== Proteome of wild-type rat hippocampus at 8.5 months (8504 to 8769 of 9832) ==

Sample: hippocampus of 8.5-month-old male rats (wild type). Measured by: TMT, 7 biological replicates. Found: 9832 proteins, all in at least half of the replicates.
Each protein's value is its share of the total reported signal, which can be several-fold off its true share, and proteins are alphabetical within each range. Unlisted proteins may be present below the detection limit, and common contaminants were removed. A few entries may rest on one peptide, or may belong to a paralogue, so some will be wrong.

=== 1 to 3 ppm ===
2700097O09Rikl
Abitram
Acox1
Akr1c13
Alg13
Alg8
Alk
Anks3
Apol3l1
Arap2
Arid4b
Arl6ip6
Atn1
Atp7a
Axin1
Bche
Bcorl1
Bloc1s6
Bmal1
C10h5orf15
C1r
C2cd6
C8g
C8h3orf18
Card19
Carnmt1
Cby1
Ccdc102a
Ccdc146
Ccndbp1
Ccnt2
Cd248
Cd36
Cd84
Cdh19
Celf2
Chic2
Chit1
Chpf
Cib1
Cir1
Clasp2
Clec14a
Cmss1
Cnep1r1
Cpb2
Cpn2
Crb2
Crlf1
Cry2
Csf2
Cwf19l2
Cybrd1
Dazap2
Ddit4
Ddx20
Dennd2b
Derl2
Dhx35
Dph1
Dscam
Dync2i2
E2f4
Efcab7
Efemp1
Eid3
Eif4ebp1
Epb41l2
Fa2h
Fam193b
Fam76b
Fam89a
Fan1
Fank1
Fas
Fastkd3
Fbln2
Fbrsl1
Fchsd1
Fer1l4
Fgf14
Filip1
Fmnl3
Fmod
Foxk2
Foxp1
Fsip2
Fut9
Fzd1
Galnt11
Gch1
Gdpd5
Ggt5
Gldn
Glyatl3
Gmfg
Gna15
Gnl2
Gpr119
Gpsm3
Grik1
Gtpbp6
Gtpbp8
Gvin1
Hdac8
Heatr6
Hgh1
Higd1a
Hlf
Hmcn1
Hsd3b7
Ifih1
Ift122
Ift43
Immp1l
Imp3
Inpp5e
Ints2
Iqch
Itgb3
Jmjd6
Kbtbd4
Kiaa0232
Kif4a
Kmt2a
Knl1
Krt7
L3mbtl3
Lage3
Laptm4b
Lin9
Lman1
Lmln
LOC100364769
Lratd2
Lrrc10b
Lrrn2
Lurap1l
Map3k11
Map3k13
March1
Med13
Med13l
Med22
Med4
Mettl9
Mgarp
Mgst1
Mindy4
Mitf
Mlx
Mocs1
Mphosph10
Mrps18a
Mtg1
Mthfr
N4bp2l2
Narf
Ncoa4
Neil2
Nfkb2
Nifk
Nin
Nol4
Nopchap1
Nphp1
Nr1d1
Nr2f2
Nxt2
Orc2
Otof
Paip2b
Pan3
Parp10
Pcdhgb8
Pde7a
Phrf1
Pik3c2b
Plch1
Plekha3
Plekha8
Pola2
Pold2
Polr1a
Pomgnt1
Pphln1
Prr12
Ptov1
Ptpn13
Rab11fip4
Rab40b
Rab43
Rag1
Rapgefl1
Rbm19
Rcor2
RGD1559909
RGD1560394
RGD1560854
Rnd2
Rnd3
Rnf187
Rnf220
Rpp25l
Rsph9
Ruvbl1-ps1
Rwdd2a
Samd4a
Semg1
Sfrp1
Sft2d3
Sgcb
Shb
Sirt7
Slc13a3
Slc29a3
Slc30a4
Slc35a5
Slc35b4
Slc5a6
Snx10
Spint1
Spry4
Sptlc3
St3gal6
St6gal2
Stk17b
Sufu
Sulf1
Syndig1
Tac3
Taf12
Taf6
Tbrg1
Tep1
Tha1
Tia1
Tm7sf3
Tmc7
Tmem260
Tmem50b
Tmem59l
Tnfaip1
Tnrc6c
Tpra1
Tpst1
Trappc6a
Trerf1
Triobp
Tsen15
Tvp23b
Ugt1a6
Usf2
Usp9y
Wdfy4
Wdr36
Xpa
Zdhhc21
Zfc3h1
Zfp281
Zfp36l1
Zfp462
Zfp532
Zfp668
Zfp91
Znf414